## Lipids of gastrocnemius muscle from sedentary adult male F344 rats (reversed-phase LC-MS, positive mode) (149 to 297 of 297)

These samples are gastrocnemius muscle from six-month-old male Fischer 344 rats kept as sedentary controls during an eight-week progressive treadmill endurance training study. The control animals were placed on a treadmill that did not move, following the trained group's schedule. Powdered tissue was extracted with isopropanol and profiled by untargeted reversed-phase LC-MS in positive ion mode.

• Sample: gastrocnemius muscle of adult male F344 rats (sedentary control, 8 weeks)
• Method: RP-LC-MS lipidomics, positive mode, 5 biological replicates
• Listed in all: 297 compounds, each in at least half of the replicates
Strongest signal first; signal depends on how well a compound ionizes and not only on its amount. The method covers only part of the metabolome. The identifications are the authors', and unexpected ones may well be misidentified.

149. PI 18:0_22:5
150. CAR 16:0
151. SM 41:1;O2
152. PE O-18:1/18:1
153. PC 32:2
154. PE O-18:1/18:2
155. TG 58:4
156. DG 16:0_18:0
157. PI 18:0_22:6
158. PC 34:4
159. PC 37:2
160. TG 16:0_16:0_17:0 or TG 15:0_16:0_18:0 or TG 14:0_16:0_19:0
161. SM 35:1;O2
162. PC 38:7
163. TG 58:10
164. PE O-18:1/22:4
165. PC 38:2
166. TG 55:4
167. PE O-18:2/18:1
168. PE 18:0_22:4
169. TG 51:4
170. PC 35:3
171. NAE 15:0
172. Cer 18:1;O2/24:1
173. SM 42:3;O2
174. TG 58:3
175. NAE 22:0
176. CAR 4:0;OH
177. PS 40:4
178. PS 36:2
179. LPC 20:4
180. PC O-38:4
181. TG 17:1_18:2_18:2
182. PE O-38:5
183. PI 18:0_20:3
184. TG 58:2
185. HexCer 18:1;O2/24:0(OH)
186. PC 42:7
187. CAR 18:2
188. PE O-36:3
189. PE O-18:1/16:0
190. PE 34:1
191. LPC 18:1
192. PC O-36:3
193. PE 20:4_22:4
194. SM 37:1;O2
195. LPC 18:2
196. TG 55:5
197. DG 16:0_16:0
198. SM 36:0;O2
199. TG 52:0
200. TG 51:0
201. TG 44:2
202. TG 50:5
203. PC 42:6
204. Cer 18:1;O2/23:0
205. TG 52:6
206. TG 10:0_18:1_18:2 or TG 12:0_16:1_18:2
207. PS 18:0_22:6
208. DG 18:2_18:2
209. PC 36:6
210. DG 16:0_18:2
211. PC 41:3
212. TG 60:4
213. TG 12:0_18:2_18:2
214. TG 55:6
215. CoQ10H2
216. TG 49:3
217. DG 18:1_18:2
218. CAR 3:0
219. TG 18:0_18:0_20:4
220. PC 42:8
221. PE 36:1
222. TG 10:0_16:0_18:1
223. HexCer 18:1;O2/24:0
224. TG 18:0_18:0_22:6
225. SM 34:2;O2
226. DG 18:1_18:1
227. CAR 18:0
228. TG 60:3
229. PC 37:3
230. Cer 18:1;O2/25:0
231. TG 18:0_20:4_22:6
232. SM 34:0;O2
233. SM 38:2;O2
234. PE O-17:1/20:4
235. CAR 4:0
236. PC O-34:0
237. PC 42:9
238. PE 36:5
239. PC 38:1
240. PC 40:8
241. HexCer 18:1;O2/25:0(OH)
242. PC 41:6
243. DG 18:1_22:6
244. PS 38:3
245. Cer 18:1;O2/24:2 or Cer 18:2;O2/24:1
246. DG 18:1_20:4
247. PC 31:1
248. PC O-36:2
249. Cer 18:1;O2/16:0
250. TG 52:3
251. TG 40:1
252. PC 36:0
253. LPC 17:0
254. TG 57:3
255. HexCer 18:1;O2/24:1(OH)
256. DG 16:0_20:4
257. TG 54:8
258. LPC 22:6
259. PC O-30:0
260. CAR 14:0
261. PE 18:0_20:3
262. CAR 20:4
263. TG 58:1
264. SM 43:1;O2
265. HexCer 18:1;O2/23:0(OH)
266. LPE 18:0
267. PC O-37:5
268. DG 18:0_18:1
269. SM 40:2;O2
270. TG 42:1
271. PE O-16:1/16:0
272. SM 33:1;O2
273. TG 53:6
274. DG 18:0_22:6
275. TG 52:7
276. SM 34:1;O3
277. PC 44:10
278. SM 41:2;O2
279. PC 44:12
280. DG 18:0_22:4
281. PC 40:1
282. LPC 19:0
283. PI 18:1_20:4
284. PE 42:10
285. SM 39:1;O2
286. PC 41:7
287. PC 37:1
288. TG 18:2_18:2_18:2
289. PC 42:1
290. TG 18:1_18:1_20:1
291. PE O-34:1
292. LPC 20:0
293. PC O-36:1
294. LPE O-18:2
295. PE O-18:1/20:1
296. LPC 20:1
297. PE O-18:2/20:1